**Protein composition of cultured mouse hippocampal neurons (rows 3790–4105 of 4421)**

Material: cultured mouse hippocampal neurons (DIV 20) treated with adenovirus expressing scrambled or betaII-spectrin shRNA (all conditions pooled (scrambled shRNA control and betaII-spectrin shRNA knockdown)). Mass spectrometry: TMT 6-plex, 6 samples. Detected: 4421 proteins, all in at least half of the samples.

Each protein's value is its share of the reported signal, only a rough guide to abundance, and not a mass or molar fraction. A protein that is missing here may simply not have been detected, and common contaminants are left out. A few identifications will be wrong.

Msto1 Protein misato homolog 1 — 4.1 ppm
Hectd3 E3 ubiquitin-protein ligase HECTD3 — 4.1 ppm
Wwox WW domain-containing oxidoreductase — 4.1 ppm
Arhgap12 Rho GTPase-activating protein 12 — 4.1 ppm
Tub Tubby protein — 4 ppm
Anapc1 Anaphase-promoting complex subunit 1 — 4 ppm
Tex2 Testis-expressed protein 2 — 4 ppm
Fbl rRNA 2'-O-methyltransferase fibrillarin — 4 ppm
Eif1ad Probable RNA-binding protein EIF1AD — 4 ppm
Mtmr6 Phosphatidylinositol-3,5-bisphosphate 3-phosphatase MTMR6 — 4 ppm
Usp22 Ubiquitin carboxyl-terminal hydrolase 22 — 4 ppm
Vamp4 Vesicle-associated membrane protein 4 — 4 ppm
Ubtf Nucleolar transcription factor 1 — 4 ppm
Hivep2 Transcription factor HIVEP2 — 4 ppm
Dvl3 Segment polarity protein dishevelled homolog DVL-3 — 4 ppm
Smc1a Structural maintenance of chromosomes protein 1A — 4 ppm
Brinp2 BMP/retinoic acid-inducible neural-specific protein 2 — 4 ppm
Mepce 7SK snRNA methylphosphate capping enzyme — 4 ppm
Rnf40 E3 ubiquitin-protein ligase BRE1B — 4 ppm
Grik2 Glutamate receptor ionotropic, kainate 2 — 4 ppm
Mrpl32 Large ribosomal subunit protein bL32m — 4 ppm
Pwwp3b PWWP domain-containing DNA repair factor 3B — 4 ppm
Timmdc1 Complex I assembly factor TIMMDC1, mitochondrial — 4 ppm
Ksr2 Kinase suppressor of Ras 2 — 4 ppm
Ndufaf7 Protein arginine methyltransferase NDUFAF7, mitochondrial — 3.9 ppm
Bsdc1 BSD domain-containing protein 1 — 3.9 ppm
Spag7 Sperm-associated antigen 7 — 3.9 ppm
Lzts3 Leucine zipper putative tumor suppressor 3 — 3.9 ppm
Serpini1 Neuroserpin — 3.9 ppm
Sin3a Paired amphipathic helix protein Sin3a — 3.9 ppm
Adgrb2 Adhesion G protein-coupled receptor B2 — 3.9 ppm
Dynlrb1 Dynein light chain roadblock-type 1 — 3.9 ppm
Ep300 Histone acetyltransferase p300 — 3.9 ppm
Csmd2 CUB and Sushi multiple domains 2 — 3.9 ppm
Atl3 Atlastin-3 — 3.9 ppm
Scaper U1-type domain-containing protein — 3.9 ppm
Pde12 2',5'-phosphodiesterase 12 — 3.9 ppm
Cdh9 Cadherin-9 — 3.9 ppm
Tubgcp3 Gamma-tubulin complex component 3 — 3.9 ppm
Gcc1 GRIP and coiled-coil domain-containing protein 1 — 3.9 ppm
Mef2d Myocyte-specific enhancer factor 2D — 3.9 ppm
Smg1 Serine/threonine-protein kinase SMG1 — 3.9 ppm
Iqgap2 Ras GTPase-activating-like protein IQGAP2 — 3.9 ppm
Elp4 Elongator complex protein 4 — 3.8 ppm
Dcaf5 DDB1- and CUL4-associated factor 5 — 3.8 ppm
Mtnd5 NADH-ubiquinone oxidoreductase chain 5 — 3.8 ppm
Gm17190 RRM domain-containing protein — 3.8 ppm
Dhrs13 Dehydrogenase/reductase SDR family member 13 — 3.8 ppm
Rbm12 RNA-binding protein 12 — 3.8 ppm
Ccdc25 Coiled-coil domain-containing protein 25 — 3.8 ppm
Abhd17c Alpha/beta hydrolase domain-containing protein 17C — 3.8 ppm
Bid BH3-interacting domain death agonist — 3.8 ppm
Slc30a3 Probable proton-coupled zinc antiporter SLC30A3 — 3.8 ppm
Coq8b Atypical kinase COQ8B, mitochondrial — 3.8 ppm
Rictor Rapamycin-insensitive companion of mTOR — 3.8 ppm
Dcaf7 DDB1- and CUL4-associated factor 7 — 3.8 ppm
Osbpl5 Oxysterol-binding protein-related protein 5 — 3.8 ppm
Cnnm3 Metal transporter CNNM3 — 3.8 ppm
Scly Selenocysteine lyase — 3.8 ppm
Cnnm2 Metal transporter CNNM2 — 3.8 ppm
Apba2 Amyloid-beta A4 precursor protein-binding family A member 2 — 3.7 ppm
Timm22 Mitochondrial import inner membrane translocase subunit Tim22 — 3.7 ppm
Carm1 Histone-arginine methyltransferase CARM1 — 3.7 ppm
Dlgap1 Disks large-associated protein 1 — 3.7 ppm
Map4k5 Mitogen-activated protein kinase kinase kinase kinase 5 — 3.7 ppm
Tbc1d17 TBC1 domain family member 17 — 3.7 ppm
Trmt1 tRNA (guanine(26)-N(2))-dimethyltransferase — 3.7 ppm
Dhx57 Putative ATP-dependent RNA helicase DHX57 — 3.7 ppm
Anapc2 Anaphase-promoting complex subunit 2 — 3.7 ppm
Rbbp6 E3 ubiquitin-protein ligase RBBP6 — 3.7 ppm
Rbm10 RNA-binding protein 10 — 3.7 ppm
Scn8a Sodium channel protein type 8 subunit alpha — 3.6 ppm
Exoc6 Exocyst complex component 6 — 3.6 ppm
Met Hepatocyte growth factor receptor — 3.6 ppm
Qsox2 Sulfhydryl oxidase 2 — 3.6 ppm
Mast2 Microtubule-associated serine/threonine-protein kinase 2 — 3.6 ppm
Supt5h Transcription elongation factor SPT5 — 3.6 ppm
Abcb10 ATP-binding cassette sub-family B member 10, mitochondrial — 3.6 ppm
Jakmip3 Janus kinase and microtubule-interacting protein 3 — 3.6 ppm
Sh3bp1 SH3 domain-binding protein 1 — 3.6 ppm
Slc6a9 Sodium- and chloride-dependent glycine transporter 1 — 3.6 ppm
Cdc5l Cell division cycle 5-like protein — 3.6 ppm
Eif1 Eukaryotic translation initiation factor 1 — 3.6 ppm
Tbl2 Transducin beta-like protein 2 — 3.6 ppm
Gstm7 Glutathione S-transferase Mu 7 — 3.6 ppm
Gbe1 1,4-alpha-glucan-branching enzyme — 3.6 ppm
Jmy Junction-mediating and -regulatory protein — 3.6 ppm
Ybx3 Y-box-binding protein 3 — 3.6 ppm
Mri1 Methylthioribose-1-phosphate isomerase — 3.6 ppm
Fen1 Flap endonuclease 1 — 3.6 ppm
Lrfn4 Leucine-rich repeat and fibronectin type-III domain-containing protein 4 — 3.6 ppm
Cacna1a Voltage-dependent P/Q-type calcium channel subunit alpha-1A — 3.6 ppm
Strip2 Striatin-interacting proteins 2 — 3.6 ppm
Vstm2l V-set and transmembrane domain-containing protein 2-like protein — 3.6 ppm
Tmem87b Transmembrane protein 87B — 3.6 ppm
Prkab2 5'-AMP-activated protein kinase subunit beta-2 — 3.6 ppm
Stam2 Signal transducing adapter molecule 2 — 3.5 ppm
Marchf5 E3 ubiquitin-protein ligase MARCHF5 — 3.5 ppm
Epb41l2 Band 4.1-like protein 2 — 3.5 ppm
Nprl3 GATOR1 complex protein NPRL3 — 3.5 ppm
Scn3a Sodium channel protein type 3 subunit alpha — 3.5 ppm
Miga1 Mitoguardin 1 — 3.5 ppm
Sh3rf1 E3 ubiquitin-protein ligase SH3RF1 — 3.5 ppm
Garnl3 GTPase-activating Rap/Ran-GAP domain-like protein 3 — 3.5 ppm
Sirt5 NAD-dependent protein deacylase sirtuin-5, mitochondrial — 3.5 ppm
Septin4 Septin-4 — 3.5 ppm
Ferry3 FERRY endosomal RAB5 effector complex subunit 3 — 3.5 ppm
Nudt4 Diphosphoinositol polyphosphate phosphohydrolase 2 — 3.5 ppm
H2bc21 Histone H2B type 2-E — 3.5 ppm
Gm16286 N-acetyltransferase domain-containing protein — 3.5 ppm
Katnb1 Katanin p80 WD40 repeat-containing subunit B1 — 3.4 ppm
C2cd2 C2 domain-containing protein 2 — 3.4 ppm
Mief1 Mitochondrial dynamics protein MID51 — 3.4 ppm
Arhgap33 Rho GTPase-activating protein 33 — 3.4 ppm
Tubal3 Tubulin alpha chain-like 3 — 3.4 ppm
Mios GATOR2 complex protein MIOS — 3.4 ppm
Babam2 BRISC and BRCA1-A complex member 2 — 3.4 ppm
Mib1 E3 ubiquitin-protein ligase MIB1 — 3.4 ppm
Ank1 Ankyrin-1 — 3.4 ppm
Mroh1 Maestro heat-like repeat-containing protein family member 1 — 3.4 ppm
Lrp8 Low-density lipoprotein receptor-related protein 8 — 3.4 ppm
Lyst Lysosomal-trafficking regulator — 3.4 ppm
Gtpbp8 GTP-binding protein 8 — 3.4 ppm
Atp9b Probable phospholipid-transporting ATPase IIB — 3.3 ppm
Akap11 A kinase (PRKA) anchor protein 11 — 3.3 ppm
Cuedc2 CUE domain-containing protein 2 — 3.3 ppm
Sco2 Protein SCO2 homolog, mitochondrial — 3.3 ppm
Man2a2 Alpha-mannosidase 2x — 3.3 ppm
Prex1 Phosphatidylinositol 3,4,5-trisphosphate-dependent Rac exchanger 1 protein — 3.3 ppm
Mrpl44 Large ribosomal subunit protein mL44 — 3.3 ppm
Cacna2d2 Voltage-dependent calcium channel subunit alpha-2/delta-2 — 3.3 ppm
Fhip2a FHF complex subunit HOOK interacting protein 2A — 3.3 ppm
Snrpb Small nuclear ribonucleoprotein-associated protein B — 3.3 ppm
Bicd2 Protein bicaudal D homolog 2 — 3.3 ppm
Anapc4 Anaphase-promoting complex subunit 4 — 3.3 ppm
Emb Embigin — 3.3 ppm
Cacnb4 Voltage-dependent L-type calcium channel subunit beta-4 — 3.3 ppm
Osbpl11 Oxysterol-binding protein-related protein 11 — 3.3 ppm
Tomm40l Mitochondrial import receptor subunit TOM40B — 3.2 ppm
GOLGA7B Golgin subfamily A member 7B — 3.2 ppm
Fbxw11 F-box/WD repeat-containing protein 11 — 3.2 ppm
Npy1r Neuropeptide Y receptor type 1 — 3.2 ppm
Wnk1 Serine/threonine-protein kinase WNK1 — 3.2 ppm
Polr2m DNA-directed RNA polymerase II subunit GRINL1A — 3.2 ppm
Babam1 BRISC and BRCA1-A complex member 1 — 3.2 ppm
Pum2 Pumilio homolog 2 — 3.2 ppm
Ranbp9 Ran-binding protein 9 — 3.2 ppm
Ppp2r2c Serine/threonine-protein phosphatase 2A 55 kDa regulatory subunit B gamma isoform — 3.2 ppm
Iqcb1 IQ calmodulin-binding motif-containing protein 1 — 3.2 ppm
Cwc27 Spliceosome-associated protein CWC27 homolog — 3.2 ppm
Psen2 Presenilin-2 — 3.2 ppm
Zdhhc2 Palmitoyltransferase ZDHHC2 — 3.2 ppm
Xpo5 Exportin-5 — 3.2 ppm
Cdh20 Cadherin-20 — 3.1 ppm
Rgs12 Regulator of G-protein signaling 12 — 3.1 ppm
Srgap1 SLIT-ROBO Rho GTPase-activating protein 1 — 3.1 ppm
Eps15 Epidermal growth factor receptor substrate 15 — 3.1 ppm
Tmem160 Transmembrane protein 160 — 3.1 ppm
Mrps21 Small ribosomal subunit protein bS21m — 3.1 ppm
Znf512 Zinc finger protein 512 — 3.1 ppm
Ahsa2 Activator of 90 kDa heat shock protein ATPase homolog 2 — 3.1 ppm
Nanp N-acylneuraminate-9-phosphatase — 3.1 ppm
Aagab Alpha- and gamma-adaptin-binding protein p34 — 3.1 ppm
Trip12 E3 ubiquitin-protein ligase TRIP12 — 3.1 ppm
Elmo1 Engulfment and cell motility protein 1 — 3.1 ppm
Pdlim5 PDZ and LIM domain protein 5 — 3.1 ppm
Herc2 E3 ubiquitin-protein ligase HERC2 — 3.1 ppm
Gm3839 Glyceraldehyde-3-phosphate dehydrogenase — 3.1 ppm
Vma22 Vacuolar ATPase assembly protein VMA22 — 3.1 ppm
Hmg20a High mobility group protein 20A — 3.1 ppm
Hdhd5 Haloacid dehalogenase-like hydrolase domain-containing 5 — 3.1 ppm
Dis3l2 DIS3-like exonuclease 2 — 3.1 ppm
Lemd2 LEM domain-containing protein 2 — 3.1 ppm
Lrfn5 Leucine-rich repeat and fibronectin type-III domain-containing protein 5 — 3.1 ppm
Rab26 Ras-related protein Rab-26 — 3.1 ppm
Ythdf1 YTH domain-containing family protein 1 — 3.1 ppm
Rasgrf1 Ras-specific guanine nucleotide-releasing factor 1 — 3.1 ppm
Angel2 Protein angel homolog 2 — 3.1 ppm
Wdr6 tRNA (34-2'-O)-methyltransferase regulator WDR6 — 3 ppm
Upf2 Regulator of nonsense transcripts 2 — 3 ppm
Mboat2 Membrane-bound glycerophospholipid O-acyltransferase 2 — 3 ppm
Snrpb2 U2 small nuclear ribonucleoprotein B'' — 3 ppm
Chn1 N-chimaerin — 3 ppm
Tmem151a Transmembrane protein 151A — 3 ppm
Slc9a1 Sodium/hydrogen exchanger 1 — 3 ppm
Ap1ar AP1AR — 3 ppm
Akap8l A-kinase anchor protein 8-like — 3 ppm
Zfand5 AN1-type zinc finger protein 5 — 3 ppm
Znf330 Zinc finger protein 330 — 3 ppm
Kbtbd2 Kelch repeat and BTB domain-containing protein 2 — 3 ppm
Rai14 Ankycorbin — 2.9 ppm
Hcn4 Potassium/sodium hyperpolarization-activated cyclic nucleotide-gated channel 4 — 2.9 ppm
Vps26c Vacuolar protein sorting-associated protein 26C — 2.9 ppm
Prkag1 5'-AMP-activated protein kinase subunit gamma-1 — 2.9 ppm
Mindy2 Ubiquitin carboxyl-terminal hydrolase MINDY-2 — 2.9 ppm
Hspa14 Heat shock 70 kDa protein 14 — 2.9 ppm
Rsrc2 Arginine/serine-rich coiled-coil protein 2 — 2.9 ppm
Afg1l AFG1-like ATPase — 2.9 ppm
Tcf4 Transcription factor 4 — 2.9 ppm
Sstr2 Somatostatin receptor type 2 — 2.9 ppm
Akt1s1 Proline-rich AKT1 substrate 1 — 2.9 ppm
Homer3 Homer protein homolog 3 — 2.9 ppm
Smarcd3 SWI/SNF-related matrix-associated actin-dependent regulator of chromatin subfamily D member 3 — 2.9 ppm
Cnst Consortin — 2.9 ppm
Ada Adenosine deaminase — 2.9 ppm
Grm1 Metabotropic glutamate receptor 1 — 2.9 ppm
Oxsm 3-oxoacyl-[acyl-carrier-protein] synthase, mitochondrial — 2.9 ppm
Pnkd Probable thioesterase PNKD — 2.8 ppm
R3hdm1 R3H domain-containing 1 — 2.8 ppm
Calcoco1 Calcium-binding and coiled-coil domain-containing protein 1 — 2.8 ppm
Ankrd13d Ankyrin repeat domain-containing protein 13D — 2.8 ppm
Gnpda2 Glucosamine-6-phosphate deaminase 2 — 2.8 ppm
Abl1 Tyrosine-protein kinase ABL1 — 2.8 ppm
Pigq Phosphatidylinositol N-acetylglucosaminyltransferase subunit Q — 2.8 ppm
Rsu1 Ras suppressor protein 1 — 2.8 ppm
Fam117b Protein FAM117B — 2.8 ppm
Ramac RNA guanine-N7 methyltransferase activating subunit — 2.8 ppm
Eci2 Enoyl-CoA delta isomerase 2 — 2.8 ppm
Ubr2 E3 ubiquitin-protein ligase UBR2 — 2.8 ppm
Dhx38 RNA helicase — 2.8 ppm
Kpna3 Importin subunit alpha-4 — 2.8 ppm
Erbin Erbin — 2.8 ppm
Sipa1l2 Signal-induced proliferation-associated 1-like protein 2 — 2.8 ppm
Kif1c Kinesin-like protein KIF1C — 2.8 ppm
Mkrn3 E3 ubiquitin-protein ligase makorin-3 — 2.7 ppm
Pcbp4 Poly(rC)-binding protein 4 — 2.7 ppm
Golm1 Golgi membrane protein 1 — 2.7 ppm
Nasp Nuclear autoantigenic sperm protein — 2.7 ppm
Glcci1 Glucocorticoid-induced transcript 1 protein — 2.7 ppm
Septin10 Septin-10 — 2.7 ppm
Sppl2a Signal peptide peptidase-like 2A — 2.7 ppm
Dohh Deoxyhypusine hydroxylase — 2.7 ppm
Rabep2 Rab GTPase-binding effector protein 2 — 2.7 ppm
Sdf2 Stromal cell-derived factor 2 — 2.7 ppm
Fbxo22 F-box only protein 22 — 2.7 ppm
Xiap E3 ubiquitin-protein ligase XIAP — 2.7 ppm
Borcs6 BLOC-1-related complex subunit 6 — 2.7 ppm
Uros Uroporphyrinogen-III synthase — 2.7 ppm
Kti12 Protein KTI12 homolog — 2.7 ppm
Bod1 Biorientation of chromosomes in cell division protein 1 — 2.7 ppm
Nr2f1 COUP transcription factor 1 — 2.7 ppm
Rab27b Ras-related protein Rab-27B — 2.7 ppm
Ppp1r18 Phostensin — 2.7 ppm
Morn4 MORN repeat-containing protein 4 — 2.7 ppm
Hif1an Hypoxia-inducible factor 1-alpha inhibitor — 2.6 ppm
Slc35f1 Solute carrier family 35 member F1 — 2.6 ppm
Llgl1 Lethal(2) giant larvae protein homolog 1 — 2.6 ppm
Nufip2 FMR1-interacting protein NUFIP2 — 2.6 ppm
Far1 Fatty acyl-CoA reductase 1 — 2.6 ppm
Srek1 Splicing regulatory glutamine/lysine-rich protein 1 — 2.6 ppm
Psmg2 Proteasome assembly chaperone 2 — 2.6 ppm
Nacc1 Nucleus accumbens-associated protein 1 — 2.6 ppm
Dusp23 Dual specificity protein phosphatase 23 — 2.6 ppm
Ctu2 Cytoplasmic tRNA 2-thiolation protein 2 — 2.6 ppm
Snrpd1 Small nuclear ribonucleoprotein Sm D1 — 2.6 ppm
Ptprk Receptor-type tyrosine-protein phosphatase kappa — 2.6 ppm
Ap1g2 AP-1 complex subunit gamma-like 2 — 2.6 ppm
Serpinb9 SERPIN domain-containing protein — 2.6 ppm
Xrcc4 DNA repair protein XRCC4 — 2.6 ppm
Cnn3 Calponin-3 — 2.6 ppm
Akr1e2 1,5-anhydro-D-fructose reductase — 2.6 ppm
Nudt16 U8 snoRNA-decapping enzyme — 2.6 ppm
Gdpgp1 GDP-D-glucose phosphorylase 1 — 2.6 ppm
Spg21 Maspardin — 2.6 ppm
2410002F23Rik RIKEN cDNA 2410002F23 gene — 2.6 ppm
Galk1 Galactokinase — 2.6 ppm
Ccdc50 Coiled-coil domain-containing protein 50 — 2.5 ppm
Ubap2 Ubiquitin-associated protein 2 — 2.5 ppm
Rad23a UV excision repair protein RAD23 homolog A — 2.5 ppm
Fpgt Fucose-1-phosphate guanylyltransferase — 2.5 ppm
Slc1a1 Excitatory amino acid transporter 3 — 2.5 ppm
Camk1 Calcium/calmodulin-dependent protein kinase type 1 — 2.5 ppm
Cers1 Ceramide synthase 1 — 2.5 ppm
Cdc42ep4 Cdc42 effector protein 4 — 2.5 ppm
Tceal6 Transcription elongation factor A (SII)-like 6 — 2.5 ppm
Ppp4c Serine/threonine-protein phosphatase 4 catalytic subunit — 2.5 ppm
Fars2 Phenylalanine--tRNA ligase, mitochondrial — 2.5 ppm
Naglu Alpha-N-acetylglucosaminidase — 2.5 ppm
Grip2 Glutamate receptor-interacting protein 2 — 2.5 ppm
Enpp1 Ectonucleotide pyrophosphatase/phosphodiesterase family member 1 — 2.5 ppm
Anp32e Acidic leucine-rich nuclear phosphoprotein 32 family member E — 2.5 ppm
Papola Poly(A) polymerase alpha — 2.5 ppm
B3glct Beta-1,3-glucosyltransferase — 2.5 ppm
Kctd10 BTB/POZ domain-containing adapter for CUL3-mediated RhoA degradation protein 3 — 2.5 ppm
Cdc37l1 Hsp90 co-chaperone Cdc37-like 1 — 2.4 ppm
Efr3a Protein EFR3 homolog A — 2.4 ppm
Cnot10 CCR4-NOT transcription complex subunit 10 — 2.4 ppm
Gprasp2 G-protein coupled receptor-associated sorting protein 2 — 2.4 ppm
Ccdc9 Coiled-coil domain-containing protein 9 — 2.4 ppm
Slc33a1 Acetyl-coenzyme A transporter 1 — 2.4 ppm
Ankle2 Ankyrin repeat and LEM domain-containing protein 2 — 2.4 ppm
Abcb9 ABC-type oligopeptide transporter ABCB9 — 2.4 ppm
Pcdhgc4 Protocadherin gamma C4 — 2.4 ppm
Cdc16 Cell division cycle protein 16 homolog — 2.4 ppm
Gna12 Guanine nucleotide-binding protein subunit alpha-12 — 2.4 ppm
Nubp2 Cytosolic Fe-S cluster assembly factor NUBP2 — 2.4 ppm
Yif1b Protein YIF1B — 2.4 ppm
Timm21 Mitochondrial import inner membrane translocase subunit Tim21 — 2.4 ppm
Gfm2 Ribosome-releasing factor 2, mitochondrial — 2.4 ppm
Mrm3 rRNA methyltransferase 3, mitochondrial — 2.4 ppm
Timm8a1 Mitochondrial import inner membrane translocase subunit Tim8 A — 2.4 ppm
Serpina3n Serine protease inhibitor A3N — 2.4 ppm
Anxa4 Annexin A4 — 2.4 ppm
R3hdm2 R3H domain-containing protein 2 — 2.4 ppm
Gfap Glial fibrillary acidic protein — 2.3 ppm
Ccnt1 Cyclin-T1 — 2.3 ppm
Vangl2 Vang-like protein 2 — 2.3 ppm
Stk11 Serine/threonine-protein kinase STK11 — 2.3 ppm
Lyn Tyrosine-protein kinase Lyn — 2.3 ppm
Tmub1 Transmembrane and ubiquitin-like domain-containing protein 1 — 2.3 ppm
Nfia Nuclear factor 1 A-type — 2.3 ppm
Fcho2 F-BAR domain only protein 2 — 2.3 ppm
Mpdz Multiple PDZ domain protein — 2.3 ppm
Cpeb2 Cytoplasmic polyadenylation element-binding protein 2 — 2.3 ppm
Tgfbrap1 Transforming growth factor-beta receptor-associated protein 1 — 2.3 ppm
Phkg2 Phosphorylase b kinase gamma catalytic chain, liver/testis isoform — 2.3 ppm